## Gallus gallus SERHL (AB hydrolase-1 domain-containing protein)

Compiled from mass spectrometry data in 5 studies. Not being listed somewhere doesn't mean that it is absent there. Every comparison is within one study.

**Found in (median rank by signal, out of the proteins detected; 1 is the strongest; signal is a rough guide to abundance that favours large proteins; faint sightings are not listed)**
  DT40 cells; no. 1100 of 4100 (1 study)
  liver; no. 2800 of 5300 (1 study)
  brain; no. 3800 of 6300 (1 study)
  chondrogenic micromass culture; no. 3900 of 5900 (1 study)

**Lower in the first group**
  day 6 vs day 1 of chondrogenic culture, in chondrogenic micromass cultures from chicken embryonic limb bud chondroprogenitor cells: 2× (n=3)

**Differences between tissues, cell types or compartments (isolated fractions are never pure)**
  migrasomes (collagen) vs cell body, in Gallus gallus embryo cells: 2.1× higher (n=3)
  migrasomes (trypsin) vs cell body, in Gallus gallus embryo cells: 2.3× higher (n=2)